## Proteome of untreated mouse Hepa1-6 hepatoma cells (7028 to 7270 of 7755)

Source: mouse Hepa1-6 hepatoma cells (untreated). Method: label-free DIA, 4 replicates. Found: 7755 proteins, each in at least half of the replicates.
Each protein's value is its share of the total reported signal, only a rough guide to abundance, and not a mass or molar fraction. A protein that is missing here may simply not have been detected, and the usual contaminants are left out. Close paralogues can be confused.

rank	gene	accession	protein	amount (ppm)
7028	Lrrc8d	Q8BGR2	Volume-regulated anion channel subunit LRRC8D	0.77
7029	Sp5	Q9JHX2	Transcription factor Sp5	0.77
7030	Fzd7	Q61090	Frizzled-7	0.77
7031	Jade3	Q6IE82	Protein Jade-3	0.77
7032	Psmb9	P28076	Proteasome subunit beta type-9	0.76
7033	Eapp	Q5BU09	E2F-associated phosphoprotein	0.76
7034	Ube3b	Q9ES34	Ubiquitin-protein ligase E3B	0.76
7035	Ccdc126	Q8BIS8	Coiled-coil domain-containing protein 126	0.75
7036	Rnft1	Q9DCN7	E3 ubiquitin-protein ligase RNFT1	0.74
7037	Arrdc3	Q7TPQ9	Arrestin domain-containing protein 3	0.74
7038	Angptl4	Q9Z1P8	Angiopoietin-related protein 4	0.74
7039	Ubtd1	Q91WB7	Ubiquitin domain-containing protein 1	0.74
7040	Rhbdl2	A2AGA4	Rhomboid-related protein 2	0.73
7041	Map3k1	P53349	Mitogen-activated protein kinase kinase kinase 1	0.73
7042	Elf3	Q3UPW2	ETS-related transcription factor Elf-3	0.73
7043	Vsig10	D3YX43	V-set and immunoglobulin domain-containing protein 10	0.73
7044	Pomgnt2	Q8BW41	Protein O-linked-mannose beta-1,4-N-acetylglucosaminyltransferase 2	0.73
7045	Ttc7a	Q8BGB2	Tetratricopeptide repeat protein 7A	0.72
7046	Nnmt	O55239	Nicotinamide N-methyltransferase	0.72
7047	Mapre3	Q6PER3	Microtubule-associated protein RP/EB family member 3	0.72
7048	Fam110c	Q8VE94	Protein FAM110C	0.72
7049	Ctdnep1	Q3TP92	CTD nuclear envelope phosphatase 1	0.71
7050	Gse1	Q3U3C9	Genetic suppressor element 1	0.71
7051	Q922M7	Q922M7	Ashwin	0.71
7052	Maco1	Q7TQE6	Macoilin	0.71
7053	Tmed8	Q3UHI4	Protein TMED8	0.7
7054	Elmo3	Q8BYZ7	Engulfment and cell motility protein 3	0.7
7055	Selenoo	Q9DBC0	Protein adenylyltransferase SelO, mitochondrial	0.7
7056	Cep63	Q3UPP8	Centrosomal protein of 63 kDa	0.7
7057	Tedc1	Q3UK37	Tubulin epsilon and delta complex protein 1	0.7
7058	Rundc1	Q0VDN7	RUN domain-containing protein 1	0.69
7059	Msrb2	Q78J03	Methionine-R-sulfoxide reductase B2, mitochondrial	0.68
7060	Gpsm3	Q3U1Z5	G-protein-signaling modulator 3	0.68
7061	Znf592	Q8BHZ4	Zinc finger protein 592	0.68
7062	Otud3	B1AZ99	OTU domain-containing protein 3	0.68
7063	Fhod3	Q76LL6	FH1/FH2 domain-containing protein 3	0.68
7064	Fbxl19	Q6PB97	F-box/LRR-repeat protein 19	0.68
7065	Hapstr1	Q14AM7	HUWE1-associated protein modifying stress responses	0.68
7066	Blm	O88700	RecQ-like DNA helicase BLM	0.68
7067	Znhit3	Q9CQK1	Zinc finger HIT domain-containing protein 3	0.67
7068	Pigq	Q9QYT7	Phosphatidylinositol N-acetylglucosaminyltransferase subunit Q	0.67
7069	Azi2	Q9QYP6	5-azacytidine-induced protein 2	0.67
7070	Adss1	P28650	Adenylosuccinate synthetase isozyme 1	0.67
7071	Cdca7	Q9D0M2	Cell division cycle-associated protein 7	0.67
7072	Icam2	P35330	Intercellular adhesion molecule 2	0.67
7073	Cdkn2d	Q60773	Cyclin-dependent kinase 4 inhibitor D	0.67
7074	Fbxl4	Q8BH70	F-box/LRR-repeat protein 4	0.67
7075	Dcbld1	Q9D4J3	Discoidin, CUB and LCCL domain-containing protein 1	0.66
7076	Adam15	O88839	Disintegrin and metalloproteinase domain-containing protein 15	0.66
7077	Rcor3	Q6PGA0	REST corepressor 3	0.65
7078	Lcmt2	Q8BYR1	tRNA wybutosine-synthesizing protein 4	0.65
7079	Stxbp4	Q9WV89	Syntaxin-binding protein 4	0.65
7080	Q99KU6	Q99KU6	Bombesin receptor-activated protein C6orf89 homolog	0.64
7081	Rad54l	P70270	DNA repair and recombination protein RAD54-like	0.64
7082	Cenpk	Q9ESN5	Centromere protein K	0.64
7083	Frs2	Q8C180	Fibroblast growth factor receptor substrate 2	0.64
7084	Atf3	Q60765	Cyclic AMP-dependent transcription factor ATF-3	0.63
7085	Mpnd	Q3TV65	MPN domain-containing protein	0.63
7086	Npr2	Q6VVW5	Atrial natriuretic peptide receptor 2	0.62
7087	Ifnar1	P33896	Interferon alpha/beta receptor 1	0.62
7088	Ginm1	Q91WR6	Glycoprotein integral membrane protein 1	0.61
7089	Prmt2	Q9R144	Protein arginine N-methyltransferase 2	0.61
7090	Rgp1	Q8BHT7	RAB6A-GEF complex partner protein 2	0.61
7091	Xxylt1	Q3U4G3	Xyloside xylosyltransferase 1	0.61
7092	Chsy3	Q5DTK1	Chondroitin sulfate synthase 3	0.61
7093	Ttbk2	Q3UVR3	Tau-tubulin kinase 2	0.6
7094	Rttn	Q8R4Y8	Rotatin	0.6
7095	Esco2	Q8CIB9	N-acetyltransferase ESCO2	0.6
7096	Selenon	D3Z2R5	Selenoprotein N	0.6
7097	Zbtb41	Q811F1	Zinc finger and BTB domain-containing protein 41	0.6
7098	Snapc1	Q8K0S9	snRNA-activating protein complex subunit 1	0.6
7099	Ngef	Q8CHT1	Ephexin-1	0.6
7100	Tmem101	Q91VP7	Transmembrane protein 101	0.59
7101	Dalrd3	Q6PJN8	DALR anticodon-binding domain-containing protein 3	0.59
7102	Ccnt2	Q7TQK0	Cyclin-T2	0.59
7103	Cbll1	Q9JIY2	E3 ubiquitin-protein ligase Hakai	0.59
7104	Arsk	Q9D2L1	Arylsulfatase K	0.59
7105	Greb1l	B9EJV3	GREB1-like protein	0.58
7106	Prr14	Q7TPN9	Proline-rich protein 14	0.58
7107	Clybl	Q8R4N0	Citramalyl-CoA lyase, mitochondrial	0.58
7108	Josd2	Q9CR30	Josephin-2	0.58
7109	Kdm4b	Q91VY5	Lysine-specific demethylase 4B	0.57
7110	Ckap2l	Q7TS74	Cytoskeleton-associated protein 2-like	0.57
7111	Tbc1d14	Q8CGA2	TBC1 domain family member 14	0.57
7112	Pip5k1c	O70161	Phosphatidylinositol 4-phosphate 5-kinase type-1 gamma	0.57
7113	Taf11	Q99JX1	Transcription initiation factor TFIID subunit 11	0.56
7114	Tead4	Q62296	Transcriptional enhancer factor TEF-3	0.56
7115	Fgd1	P52734	FYVE, RhoGEF and PH domain-containing protein 1	0.56
7116	Antxr1	Q9CZ52	Anthrax toxin receptor 1	0.56
7117	Fam118b	Q8C569	Protein FAM118B	0.56
7118	Bmal1	Q9WTL8	Basic helix-loop-helix ARNT-like protein 1	0.55
7119	Nfkbie	O54910	NF-kappa-B inhibitor epsilon	0.55
7120	Elf4	Q9Z2U4	ETS-related transcription factor Elf-4	0.55
7121	Herpud1	Q9JJK5	Homocysteine-responsive endoplasmic reticulum-resident ubiquitin-like domain member 1 protein	0.55
7122	Fbh1	Q8K2I9	F-box DNA helicase 1	0.55
7123	Chst12	Q99LL3	Carbohydrate sulfotransferase 12	0.55
7124	Tlr2	Q9QUN7	Toll-like receptor 2	0.55
7125	Rnf170	Q8CBG9	E3 ubiquitin-protein ligase RNF170	0.55
7126	Ankib1	Q6ZPS6	Ankyrin repeat and IBR domain-containing protein 1	0.54
7127	Anks3	Q9CZK6	Ankyrin repeat and SAM domain-containing protein 3	0.54
7128	Capn7	Q9R1S8	Calpain-7	0.54
7129	Cep76	Q0VEJ0	Centrosomal protein of 76 kDa	0.54
7130	Usb1	Q91W78	U6 snRNA phosphodiesterase 1	0.53
7131	Wdr35	Q8BND3	WD repeat-containing protein 35	0.53
7132	Cpq	Q9WVJ3	Carboxypeptidase Q	0.53
7133	Gas2l3	Q3UWW6	GAS2-like protein 3	0.53
7134	Uaca	Q8CGB3	Uveal autoantigen with coiled-coil domains and ankyrin repeats	0.53
7135	Aspm	Q8CJ27	Abnormal spindle-like microcephaly-associated protein homolog	0.53
7136	Zcchc17	Q9ESX4	Zinc finger CCHC domain-containing protein 17	0.53
7137	Arrdc1	Q99KN1	Arrestin domain-containing protein 1	0.53
7138	Tmem237	Q3V0J1	Transmembrane protein 237	0.53
7139	Med26	Q7TN02	Mediator of RNA polymerase II transcription subunit 26	0.52
7140	Mis18a	Q9CZJ6	Protein Mis18-alpha	0.52
7141	Cry1	P97784	Cryptochrome-1	0.52
7142	Ppm1k	Q8BXN7	Protein phosphatase Mn(2+)-dependent 1K	0.52
7143	Bbc3	Q99ML1	Bcl-2-binding component 3	0.51
7144	Klf4	Q60793	Krueppel-like factor 4	0.51
7145	Atat1	Q8K341	Alpha-tubulin N-acetyltransferase 1	0.51
7146	Pigw	Q8C398	Glucosaminyl-phosphatidylinositol-acyltransferase PIGW	0.51
7147	Slc25a44	Q8BGF9	Solute carrier family 25 member 44	0.5
7148	Traf1	P39428	TNF receptor-associated factor 1	0.5
7149	Rassf9	Q8K342	Ras association domain-containing protein 9	0.5
7150	Epc2	Q8C0I4	Enhancer of polycomb homolog 2	0.5
7151	Cyp4b1	Q64462	Cytochrome P450 4B1	0.49
7152	Cdc45	Q9Z1X9	Cell division control protein 45 homolog	0.49
7153	Cav2	Q9WVC3	Caveolin-2	0.49
7154	Rnf41	Q8BH75	E3 ubiquitin-protein ligase NRDP1	0.49
7155	Hycc1	Q6P9N1	Hyccin	0.49
7156	Mob3b	Q8VE04	MOB kinase activator 3B	0.48
7157	Rnf6	Q9DBU5	E3 ubiquitin-protein ligase RNF6	0.48
7158	Osbpl5	Q9ER64	Oxysterol-binding protein-related protein 5	0.48
7159	Nr1h2	Q60644	Oxysterols receptor LXR-beta	0.48
7160	Atrip	Q8BMG1	ATR-interacting protein	0.48
7161	Plekhn1	Q8C886	Probable pleckstrin homology domain-containing family N member 1	0.47
7162	Stau2	Q8CJ67	Double-stranded RNA-binding protein Staufen homolog 2	0.47
7163	Dusp10	Q9ESS0	Dual specificity protein phosphatase 10	0.47
7164	Eepd1	Q3TGW2	Endonuclease/exonuclease/phosphatase family domain-containing protein 1	0.47
7165	Unk	Q8BL48	RING finger protein unkempt homolog	0.47
7166	Rmnd1	Q8CI78	Required for meiotic nuclear division protein 1 homolog	0.47
7167	Rbbp8	Q80YR6	DNA endonuclease RBBP8	0.47
7168	Usp17ld	G5E8G2	Ubiquitin carboxyl-terminal hydrolase 17-like protein D	0.47
7169	Pim3	P58750	Serine/threonine-protein kinase pim-3	0.46
7170	Bcor	Q8CGN4	BCL-6 corepressor	0.46
7171	Gas8	Q60779	Dynein regulatory complex subunit 4	0.46
7172	Pax2	P32114	Paired box protein Pax-2	0.46
7173	Trdmt1	O55055	tRNA (cytosine(38)-C(5))-methyltransferase	0.46
7174	Wnk3	Q80XP9	Serine/threonine-protein kinase WNK3	0.46
7175	Tbpl1	P62340	TATA box-binding protein-like 1	0.46
7176	Arhgap32	Q811P8	Rho GTPase-activating protein 32	0.46
7177	Wdsub1	Q9D0I6	WD repeat, SAM and U-box domain-containing protein 1	0.46
7178	Kctd15	Q8K0E1	BTB/POZ domain-containing protein KCTD15	0.45
7179	Fam76a	Q922G2	Protein FAM76A	0.45
7180	Ap4s1	Q9WVL1	AP-4 complex subunit sigma-1	0.45
7181	Dnaaf2	Q8BPI1	Protein kintoun	0.45
7182	Mapk15	Q80Y86	Mitogen-activated protein kinase 15	0.45
7183	Naprt	Q8CC86	Nicotinate phosphoribosyltransferase	0.45
7184	Sfmbt1	Q9JMD1	Scm-like with four MBT domains protein 1	0.45
7185	Asxl2	Q8BZ32	Putative Polycomb group protein ASXL2	0.45
7186	Slc25a42	Q8R0Y8	Mitochondrial coenzyme A transporter SLC25A42	0.45
7187	Sirt3	Q8R104	NAD-dependent protein deacetylase sirtuin-3	0.45
7188	Mkrn1	Q9QXP6	E3 ubiquitin-protein ligase makorin-1	0.44
7189	Ranbp6	Q8BIV3	Ran-binding protein 6	0.44
7190	Adnp2	Q8CHC8	Activity-dependent neuroprotector homeobox protein 2	0.44
7191	Ift122	Q6NWV3	Intraflagellar transport protein 122 homolog	0.44
7192	Epc1	Q8C9X6	Enhancer of polycomb homolog 1	0.44
7193	Wdfy2	Q8BUB4	WD repeat and FYVE domain-containing protein 2	0.44
7194	TCAIM	Q66JZ4	T-cell activation inhibitor, mitochondrial	0.43
7195	C1qtnf6	Q6IR41	Complement C1q tumor necrosis factor-related protein 6	0.43
7196	Alkbh4	Q9D8F1	Alpha-ketoglutarate-dependent dioxygenase alkB homolog 4	0.43
7197	Cenps	Q9D084	Centromere protein S	0.43
7198	Rmi2	Q3UPE3	RecQ-mediated genome instability protein 2	0.43
7199	Ulk1	O70405	Serine/threonine-protein kinase ULK1	0.43
7200	Snapc3	Q9D2C9	snRNA-activating protein complex subunit 3	0.42
7201	Cxxc5	Q91WA4	CXXC-type zinc finger protein 5	0.42
7202	Cenpp	Q9CZ92	Centromere protein P	0.42
7203	Slf1	Q8R3P9	SMC5-SMC6 complex localization factor protein 1	0.42
7204	Csad	Q9DBE0	Cysteine sulfinic acid decarboxylase	0.42
7205	Mier3	Q3UHF3	Mesoderm induction early response protein 3	0.41
7206	C2cd3	Q52KB6	C2 domain-containing protein 3	0.41
7207	Ganc	Q8BVW0	Neutral alpha-glucosidase C	0.41
7208	Pdgfra	P26618	Platelet-derived growth factor receptor alpha	0.41
7209	Atg4a	Q8C9S8	Cysteine protease ATG4A	0.41
7210	Pwwp3b	Q4VA55	PWWP domain-containing DNA repair factor 3B	0.41
7211	Cyp7b1	Q60991	Cytochrome P450 7B1	0.4
7212	Znf746	Q3U133	Zinc finger protein 746	0.4
7213	Fbrs	Q8R089	Probable fibrosin-1	0.4
7214	L3mbtl3	Q8BLB7	Lethal(3)malignant brain tumor-like protein 3	0.4
7215	Slc25a15	Q9WVD5	Mitochondrial ornithine transporter 1	0.4
7216	Traf5	P70191	TNF receptor-associated factor 5	0.4
7217	Q80WR5	Q80WR5	UPF0688 protein C1orf174 homolog	0.4
7218	Mbip	Q99LQ1	MAP3K12-binding inhibitory protein 1	0.4
7219	Mfsd1	Q9DC37	Lysosomal dipeptide transporter MFSD1	0.4
7220	Cdca2	Q14B71	Cell division cycle-associated protein 2	0.39
7221	Csf1	P07141	Macrophage colony-stimulating factor 1	0.39
7222	Dpp7	Q9ET22	Dipeptidyl peptidase 2	0.39
7223	Ift81	O35594	Intraflagellar transport protein 81 homolog	0.39
7224	Snapc4	Q8BP86	snRNA-activating protein complex subunit 4	0.39
7225	Inpp5j	P59644	Phosphatidylinositol 4,5-bisphosphate 5-phosphatase A	0.39
7226	Cep78	Q6IRU7	Centrosomal protein of 78 kDa	0.39
7227	Zc3hav1l	Q8BFR1	Zinc finger CCCH-type antiviral protein 1-like	0.39
7228	Slc17a5	Q8BN82	Sialin	0.38
7229	Avpi1	Q9D7H4	Arginine vasopressin-induced protein 1	0.38
7230	Ubxn2a	Q99KJ0	UBX domain-containing protein 2A	0.37
7231	Rc3h2	P0C090	Roquin-2	0.37
7232	Phf12	Q5SPL2	PHD finger protein 12	0.37
7233	Hivep1	Q03172	Zinc finger protein 40	0.37
7234	Suv39h2	Q9EQQ0	Histone-lysine N-methyltransferase SUV39H2	0.37
7235	Sema6b	O54951	Semaphorin-6B	0.37
7236	Trappc14	Q3UTZ3	Trafficking protein particle complex subunit 14	0.37
7237	Ccne2	Q9Z238	G1/S-specific cyclin-E2	0.37
7238	F3	P20352	Tissue factor	0.37
7239	Pwwp2a	Q69Z61	PWWP domain-containing protein 2A	0.36
7240	Nufip1	Q9QXX8	FMR1-interacting protein NUFIP1	0.36
7241	Thap12	Q9CUX1	52 kDa repressor of the inhibitor of the protein kinase	0.36
7242	Wnk4	Q80UE6	Serine/threonine-protein kinase WNK4	0.36
7243	Pdcd7	Q9WTY1	Programmed cell death protein 7	0.36
7244	Rec114	Q9CWH4	Meiotic recombination protein REC114	0.36
7245	Fggy	A2AJL3	FGGY carbohydrate kinase domain-containing protein	0.36
7246	Rhbdd2	Q8VEK2	Rhomboid domain-containing protein 2	0.36
7247	Nr1d1	Q3UV55	Nuclear receptor subfamily 1 group D member 1	0.36
7248	Zc3h10	Q8R205	Zinc finger CCCH domain-containing protein 10	0.35
7249	Mrs2	Q5NCE8	Magnesium transporter MRS2 homolog, mitochondrial	0.35
7250	Stard5	Q9EPQ7	StAR-related lipid transfer protein 5	0.35
7251	Acsf3	Q3URE1	Malonate--CoA ligase ACSF3, mitochondrial	0.35
7252	Dnaaf9	Q7TT23	Dynein axonemal assembly factor 9	0.35
7253	Fam193b	Q3U2K0	Protein FAM193B	0.35
7254	Cenpn	Q9CZW2	Centromere protein N	0.35
7255	Rfxap	Q8VCG9	Regulatory factor X-associated protein	0.34
7256	Spindoc	Q05AH6	Spindlin interactor and repressor of chromatin-binding protein	0.34
7257	Vcpkmt	Q8C436	Protein N-lysine methyltransferase METTL21D	0.34
7258	Ppm1d	Q9QZ67	Protein phosphatase 1D	0.34
7259	Sult2b1	O35400	Sulfotransferase 2B1	0.34
7260	Caap1	Q8VDY9	Caspase activity and apoptosis inhibitor 1	0.33
7261	Fam151b	D3YUE4	Protein FAM151B	0.33
7262	Hnf1b	P27889	Hepatocyte nuclear factor 1-beta	0.33
7263	Traf3ip2	Q8N7N6	E3 ubiquitin ligase TRAF3IP2	0.33
7264	Csnk1g2	Q8BVP5	Casein kinase I isoform gamma-2	0.33
7265	Tmem223	Q9CQE2	Transmembrane protein 223	0.33
7266	Brf1	Q8CFK2	Transcription factor IIIB 90 kDa subunit	0.33
7267	Usp42	B2RQC2	Ubiquitin carboxyl-terminal hydrolase 42	0.32
7268	Krit1	Q6S5J6	Krev interaction trapped protein 1	0.32
7269	Q3U595	Q3U595	Synaptic plasticity regulator PANTS	0.32
7270	Cgref1	Q8R1U2	Cell growth regulator with EF hand domain protein 1	0.32